## rho3 – GTP-binding protein rho3, Schizosaccharomyces pombe

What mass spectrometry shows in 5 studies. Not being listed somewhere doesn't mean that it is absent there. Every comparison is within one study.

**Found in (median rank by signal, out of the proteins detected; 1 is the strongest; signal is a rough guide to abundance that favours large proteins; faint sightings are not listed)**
- cultured cells	rank 990 of 2400 (3 studies, 580 to 1300)

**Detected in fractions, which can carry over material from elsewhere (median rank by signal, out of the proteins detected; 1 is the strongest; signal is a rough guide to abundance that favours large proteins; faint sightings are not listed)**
- cultured cells, culture medium	rank 500 of 2800 (1 study)

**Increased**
- Schizosaccharomyces pombe whole-cell lysates; phosphate-free medium for 8 h vs before starvation: 1.3-fold
- Schizosaccharomyces pombe whole-cell lysates; phosphate-free medium for 12 h vs before starvation: 1.4-fold
- Schizosaccharomyces pombe whole-cell lysates; phosphate-free medium for 24 h vs before starvation: 1.6-fold